== PTCH1 (Protein patched homolog 1), Homo sapiens ==

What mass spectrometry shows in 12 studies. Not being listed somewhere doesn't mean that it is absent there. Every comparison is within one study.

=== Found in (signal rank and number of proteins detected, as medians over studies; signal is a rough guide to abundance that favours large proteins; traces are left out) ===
hCMEC/D3 cells	rank 120 of 3200 (1 study)
dental pulp stem cells	rank 2400 of 4400 (1 study)
breast	rank 3700 of 5900 (1 study)

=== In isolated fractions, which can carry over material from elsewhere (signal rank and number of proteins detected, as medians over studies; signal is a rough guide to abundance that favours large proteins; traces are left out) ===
plasma cells, cell surface	rank 890 of 3500 (1 study)

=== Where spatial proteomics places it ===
plasma membrane	U2OS cells

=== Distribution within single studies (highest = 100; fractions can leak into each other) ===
KARPAS-45 cells 100, TALL-104 cells 89, SUP-B15 cells 68, RCH-ACV cells 53, down to RPMI-8402 cells 8

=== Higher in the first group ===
day 2 vs day 0 of neuronal differentiation — H9 human embryonic stem cells differentiating into induced neurons by NGN2 induction — 1.5x (n=2)
day 4 vs day 0 of neuronal differentiation — H9 human embryonic stem cells differentiating into induced neurons by NGN2 induction — 1.7x (n=2)
day 6 vs day 0 of neuronal differentiation — H9 human embryonic stem cells differentiating into induced neurons by NGN2 induction — 1.4x (n=2)
iPSC 201B7 vs parental dermal fibroblasts — human induced pluripotent stem cells 201B7 vs human dermal fibroblasts HDF1388 in culture — quantified only in iPSC (n=3)

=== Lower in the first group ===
CL1-5 cell line vs CL1-0 cell line — membrane proteins from human lung adenocarcinoma cell lines — quantified only in CL1-0 (n=3)

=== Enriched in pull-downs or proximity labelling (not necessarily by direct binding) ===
endocytosed biotinylated capture vs control capture, hypoxia — streptavidin pull-downs from patient-derived glioblastoma culture U3047MG — quantified only in Endocytosed hypoxia (n=3)

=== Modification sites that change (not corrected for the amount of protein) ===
S1197 phosphorylation (Q13635): 10% serum (10 min) vs untreated — human DLD-1 cells — 2.9x lower (n=4)
S277 phosphorylation (Q13635): monkeypox virus infection (12 h) vs mock — human foreskin fibroblast HFF-1 cells — 3.6x higher (n=5)
T1195 phosphorylation (Q13635): 10% serum (10 min) vs untreated — human DLD-1 cells — 2.9x lower (n=4)